# Urine of germ-free mice: MCAD-/- versus MCAD+/+

Germ-free mice lacking medium-chain acyl-CoA dehydrogenase (MCAD) were compared with germ-free wild-type mice. Without gut bacteria, differences reflect the host's own metabolism. MCAD deficiency is a common inherited fatty acid oxidation disorder in humans, in which unoxidized medium-chain acyl groups are excreted as glycine and carnitine conjugates.

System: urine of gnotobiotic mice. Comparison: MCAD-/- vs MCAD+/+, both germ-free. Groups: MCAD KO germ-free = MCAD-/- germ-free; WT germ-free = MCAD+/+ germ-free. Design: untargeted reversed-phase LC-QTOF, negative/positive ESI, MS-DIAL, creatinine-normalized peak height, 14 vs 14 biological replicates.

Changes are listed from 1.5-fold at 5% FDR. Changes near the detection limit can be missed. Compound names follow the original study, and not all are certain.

Of 123 compounds tested, 2 were higher and none lower in “MCAD KO germ-free” than in “WT germ-free”.

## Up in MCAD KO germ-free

| molecule | fold | consistent replicates |
| --- | --- | --- |
| Capryloylglycine | 10× | 14/14 |
| Isocaproylglycine | 10× | 14/14 |

Capryloylglycine (octanoylglycine) and isocaproylglycine are raised in germ-free knockouts. Octanoylglycine is a recognised urinary marker of human MCAD deficiency. Finding isocaproylglycine without any microbes points to a host source for its precursor.